**Sus scrofa CADPS2 Calcium dependent secretion activator 2**

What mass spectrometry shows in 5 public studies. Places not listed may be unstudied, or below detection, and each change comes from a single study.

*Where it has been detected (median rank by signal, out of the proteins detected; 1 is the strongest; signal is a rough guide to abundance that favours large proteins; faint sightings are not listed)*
- cerebral cortex  #600 of 4600 (1 study)
- caudate nucleus  #810 of 5100 (1 study)
- endometrium  #2500 of 5100 (1 study)
- pancreas  #3300 of 6500 (2 studies, 2600 to 4000)
- pituitary gland  #3600 of 6400 (1 study)